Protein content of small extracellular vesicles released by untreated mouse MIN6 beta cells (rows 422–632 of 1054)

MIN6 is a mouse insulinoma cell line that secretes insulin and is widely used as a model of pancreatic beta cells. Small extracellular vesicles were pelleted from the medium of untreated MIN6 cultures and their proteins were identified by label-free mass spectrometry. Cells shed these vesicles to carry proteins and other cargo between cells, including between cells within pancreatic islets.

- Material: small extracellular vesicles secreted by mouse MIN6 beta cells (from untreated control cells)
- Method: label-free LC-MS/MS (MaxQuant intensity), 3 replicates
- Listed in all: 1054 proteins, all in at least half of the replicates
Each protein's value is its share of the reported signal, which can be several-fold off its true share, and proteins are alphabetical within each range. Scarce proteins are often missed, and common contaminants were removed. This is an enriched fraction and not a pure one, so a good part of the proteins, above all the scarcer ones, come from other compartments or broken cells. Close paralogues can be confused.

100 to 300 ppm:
Abce1 [P61222]: known location: cytoplasm and mitochondrion; Acaca [Q5SWU9]: known location: cytoplasm and cytosol; Actn4 [P57780]: known location: nucleus and cytoplasm; Actr1b [Q8R5C5]: known location: cytoplasm and cytoskeleton; Actr2 [P61161]: known location: cytoplasm and cytoskeleton; Adk [P55264]: known location: nucleus and cytoplasm; Aldh1l1 [Q8R0Y6]: known location: cytoplasm and cytosol; Ap3m1 [Q9JKC8]: known location: Golgi and cytoplasmic vesicle membrane; Aprt [P08030]: known location: cytoplasm; Arf4 [P61750]: known location: Golgi and membrane; Arhgdia [Q99PT1]: known location: cytoplasm; Atp6v1b2 [P62814]: known location: apical cell membrane and melanosome; B4galt1 [P15535]: known location: Golgi and cell membrane; C4b [P01029]: known location: secreted and cell surface; Cacna2d1 [O08532]: known location: membrane and cell membrane; Capzb [P47757]: known location: cytoplasm and cytoskeleton; Ccdc93 [Q7TQK5]: known location: early endosome; Cdh6 [P97326]: known location: cell membrane; Chmp4b [Q9D8B3]: known location: cytoplasm and cytosol.
Ckm [P07310]: known location: cytoplasm; Col15a1 [O35206]: known location: secreted and extracellular space; Comt [O88587]: known location: cytoplasm and cell membrane; Copb2 [O55029]: known location: cytoplasm and cytosol; Cope [O89079]: known location: cytoplasm and Golgi; Coro1c [Q9WUM4]: known location: cell membrane and cell projection; Crmp1 [P97427]: known location: cytoplasm and cytoskeleton; Cs [Q9CZU6]: known location: mitochondrion; Ctps1 [P70698]: known location: cytoplasm and cytosol; Ctsd [P18242]: known location: lysosome and melanosome; Ddx39b [Q9Z1N5]: known location: nucleus and cytoplasm; Dhfr [P00375]: known location: mitochondrion and cytoplasm; Dnm1l [Q8K1M6]: known location: cytoplasm and cytosol; Dnpep [Q9Z2W0]: known location: cytoplasm; Drg2 [Q9QXB9]: known location: nucleus and cytoplasm; Eif2s1 [Q6ZWX6]: known location: cytoplasm and stress granule; Eif2s3x/Eif2s3y [Q9Z0N1]: known location: cytoplasm and cytosol; Eif4e [P63073]: known location: cytoplasm and p-body; Epb41l3 [Q9WV92]: known location: cytoplasm and cytoskeleton.
Ext1 [P97464]: known location: Golgi and endoplasmic reticulum; Fam20c [Q5MJS3]: known location: Golgi and secreted; Gfpt1 [P47856]; Gmppb [Q8BTZ7]: known location: cytoplasm; Gmpr [Q9DCZ1]; Hdac6 [Q9Z2V5]: known location: cytoplasm and cytoskeleton; Hgd [O09173]; Hnrnpa2b1 [O88569]: known location: nucleus and nucleoplasm; Hnrnpll [Q921F4]; Hnrnpul1 [Q8VDM6]: known location: nucleus; Impdh2 [P24547]: known location: cytoplasm and nucleus; Ipo7 [Q9EPL8]: known location: cytoplasm and nucleus; Iqgap1 [Q9JKF1]: known location: cell membrane and nucleus; Ist1 [Q9CX00]: known location: cytoplasmic vesicle and cytoplasm; Klkb1 [P26262]: known location: secreted; Lamb1 [P02469]: known location: secreted and extracellular space; Lims1 [Q99JW4]: known location: cell junction and focal adhesion; Loxl2 [P58022]: known location: secreted and extracellular space; M6pr [P24668]: known location: lysosome.
Macroh2a2 [Q8CCK0]: known location: nucleus and chromosome; Man2b1 [O09159]: known location: lysosome; Map2k1 [P31938]: known location: cytoplasm and cytoskeleton; Msn [P26041]: known location: cell membrane and cytoplasm; Napa [Q9DB05]: known location: cell membrane; Nat2 [P50295]: known location: cytoplasm; Ndrg1 [Q62433]: known location: cytoplasm and cytosol; Neu1 [O35657]: known location: lysosome and cell membrane; Nme2/Nme1 [Q01768]: known location: cytoplasm and cell projection; Nmt1 [O70310]: known location: cytoplasm and cytosol; Nolc1 [E9Q5C9]: known location: nucleus and nucleolus; Nop56 [Q9D6Z1]: known location: nucleus and nucleolus; Nrp2 [O35375]: known location: membrane; Omd [O35103]: known location: secreted and extracellular space; Pa2g4 [P50580]: known location: cytoplasm and nucleus; Paics [Q9DCL9]; Pdia3 [P27773]: known location: endoplasmic reticulum and melanosome; Pebp1 [P70296]: known location: cytoplasm; Pfas [Q5SUR0]: known location: cytoplasm.
Pfn1 [P62962]: known location: cytoplasm and cytoskeleton; Plod1 [Q9R0E2]: known location: rough endoplasmic reticulum membrane; Plxnb2 [B2RXS4]: known location: cell membrane; Ppa1 [Q9D819]: known location: cytoplasm; Prim2 [P33610]; Prkdc [P97313]: known location: nucleus and nucleolus; Prom1 [O54990]: known location: apical cell membrane and cell projection; Prpf19 [Q99KP6]: known location: nucleus and nucleoplasm; Psat1 [Q99K85]; Psmd1 [Q3TXS7]; Psmd6 [Q99JI4]; Ptprf [A2A8L5]: known location: membrane; Ptprn2 [P80560]: known location: cytoplasmic vesicle and secretory vesicle membrane; Pxdn [Q3UQ28]: known location: secreted and extracellular space; Pygb [Q8CI94]; Rab2a/Rab2b [P53994]: known location: endoplasmic reticulum and melanosome; Rab5c [P35278]: known location: cell membrane and early endosome membrane; Ranbp1 [P34022]; Rbm25 [B2RY56]: known location: nucleus and cytoplasm.
Rcc2 [Q8BK67]: known location: nucleus and nucleolus; Rpa1 [Q8VEE4]: known location: nucleus and pml body; Rpl17 [Q9CPR4]: known location: cytoplasm; Rpl23 [P62830]: known location: cytoplasm; Rpl23a [P62751]: known location: cytoplasm and nucleus; Rpl24 [Q8BP67]: known location: cytoplasm; Rpl26 [P61255]: known location: cytoplasm; Rpl34 [Q9D1R9]: known location: cytoplasm and cytosol; Rpl38 [Q9JJI8]: known location: cytoplasm; Rpl7 [P14148]: known location: cytoplasm; Rplp1 [P47955]; Rps24 [P62849]: known location: cytoplasm and nucleus; Rps27 [Q6ZWU9]: known location: cytoplasm and nucleus; Sar1a [P36536]: known location: endoplasmic reticulum and Golgi; Septin7 [O55131]: known location: cytoplasm and chromosome; Sfpq [Q8VIJ6]: known location: nucleus and cytoplasm; Sh3gl1 [Q62419]: known location: cytoplasm and early endosome membrane; Snrpd1 [P62315]: known location: cytoplasm and cytosol; Snx18 [Q91ZR2]: known location: endomembrane system and endosome membrane.
Srp68 [Q8BMA6]: known location: cytoplasm and nucleus; Srsf10 [Q9R0U0]: known location: nucleus; Strap [Q9Z1Z2]: known location: cytoplasm and nucleus; Syp [Q62277]: known location: cytoplasmic vesicle and secretory vesicle; Thrap3 [Q569Z6]: known location: nucleus and nucleoplasm; Tmem59 [Q9QY73]: known location: late endosome membrane and lysosome; Trim28 [Q62318]: known location: nucleus; Ugp2 [Q91ZJ5]: known location: cytoplasm; Vamp3 [P63024]: known location: early endosome membrane and recycling endosome membrane; Vasp [P70460]: known location: cytoplasm and cytoskeleton; Vps35 [Q9EQH3]: known location: cytoplasm and membrane; Vps4b [P46467]: known location: late endosome membrane; Vrk1 [Q80X41]: known location: nucleus and cytoplasm.

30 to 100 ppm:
Acin1 [Q9JIX8]: known location: nucleus and nucleoplasm; Actl6a [Q9Z2N8]: known location: nucleus; Aimp2 [Q8R010]: known location: cytoplasm and cytosol; Aldh16a1 [Q571I9]; Ankh [Q9JHZ2]: known location: cell membrane; Aplp2 [Q06335]: known location: cell membrane and nucleus; Arglu1 [Q3UL36]: known location: nucleus and chromosome; Atp6v1e1 [P50518]: known location: apical cell membrane and cytoplasmic vesicle; B4galt5 [Q9JMK0]: known location: Golgi; Capza1 [P47753]: known location: cytoplasm and cytoskeleton; Cdh11 [P55288]: known location: cell membrane; Cndp2 [Q9D1A2]: known location: cytoplasm; Cpd [O89001]: known location: cell membrane; Csnk2b [P67871]: known location: nucleus; Ddx1 [Q91VR5]: known location: nucleus and cytoplasm; Dip2b [Q3UH60]: known location: cell projection and dendrite; Dnaja1 [P63037]: known location: membrane and cytoplasm; Dnaja2 [Q9QYJ0]: known location: membrane; Dync1li1 [Q8R1Q8]: known location: cytoplasm and chromosome; Eftud2 [O08810]: known location: nucleus; Eif2s2 [Q99L45]: known location: cytoplasm and cytosol; Eif5 [P59325]: known location: cytoplasm; Eif5b [Q05D44]: known location: cytoplasm; Elob [P62869]: known location: nucleus; Eml2 [Q7TNG5]: known location: cytoplasm and cytoskeleton; Farsb [Q9WUA2]: known location: cytoplasm; Fdps [Q920E5]: known location: cytoplasm; Ftl1 [P29391]: known location: cytoplasm and cytoplasmic vesicle; Galk1 [Q9R0N0]; Gmds [Q8K0C9].
Gnao1 [P18872]: known location: cell membrane and membrane; Gnb1 [P62874]; Grhpr [Q91Z53]; Gtpbp1 [O08582]: known location: cytoplasm; Hdac1 [O09106]: known location: nucleus; Hdgfl2 [Q3UMU9]: known location: cytoplasm and nucleus; Hexb [P20060]: known location: lysosome and cytoplasmic vesicle; Hnrnpc [Q9Z204]: known location: nucleus; Hnrnpf [Q9Z2X1]: known location: nucleus and nucleoplasm; Hnrnpm [Q9D0E1]: known location: nucleus; Idh1 [O88844]: known location: cytoplasm and cytosol; Idh2 [P54071]: known location: mitochondrion; Kif5b [Q61768]: known location: cytoplasm and cytoskeleton; Luc7l3 [Q5SUF2]: known location: nucleus; Mars1 [Q68FL6]: known location: cytoplasm and cytosol; Matr3 [Q8K310]: known location: nucleus; Mta2 [Q9R190]: known location: nucleus; Myl6 [Q60605]; Ndfip1 [Q8R0W6]: known location: endosome membrane and Golgi; Nid1 [P10493]: known location: secreted and extracellular space; Parvb [Q9ES46]: known location: cell junction and focal adhesion; Pcolce [Q61398]: known location: secreted; Pfkp [Q9WUA3]: known location: cytoplasm; Phgdh [Q61753]; Plek [Q9JHK5]; Plscr3 [Q9JIZ9]: known location: mitochondrion and nucleus; Prdx2 [Q61171]: known location: cytoplasm; Prkacb [P68181]: known location: cytoplasm and cell membrane; Psma5 [Q9Z2U1]: known location: cytoplasm and nucleus; Psmd12 [Q9D8W5].
Psmd3 [P14685]; Ptbp1 [P17225]: known location: nucleus; Rab27a [Q9ERI2]: known location: membrane and melanosome; Rpl10/Rpl10l [Q6ZWV3]: known location: cytoplasm; Rpl35 [Q6ZWV7]: known location: cytoplasm; Rpl36 [P47964]: known location: cytoplasm and cytosol; Rps26 [P62855]: known location: cytoplasm and cytosol; Sar1b [Q9CQC9]: known location: endoplasmic reticulum and Golgi; Slc25a5/Slc25a4 [P51881]: known location: mitochondrion and membrane; Snx2 [Q9CWK8]: known location: early endosome membrane and cell projection; Srp54 [P14576]: known location: nucleus and cytoplasm; Stxbp1 [O08599]: known location: cytoplasm and cytosol; Tollip [Q9QZ06]: known location: cytoplasm and endosome; Tor2a [Q8R1J9]: known location: endoplasmic reticulum; Tsg101 [Q61187]: known location: cytoplasm and early endosome membrane; Tspan6 [O70401]: known location: membrane; Tubb6 [Q922F4]: known location: cytoplasm and cytoskeleton; Tubg1/Tubg2 [P83887]: known location: cytoplasm and cytoskeleton; U2surp [Q6NV83]: known location: nucleus; Ube2v1 [Q9CZY3]: known location: nucleus; Vat1l [Q80TB8]; Vps29 [Q9QZ88]: known location: cytoplasm and membrane; Ywhab [Q9CQV8]: known location: cytoplasm and melanosome; Ywhah [P68510]: known location: cytoplasm.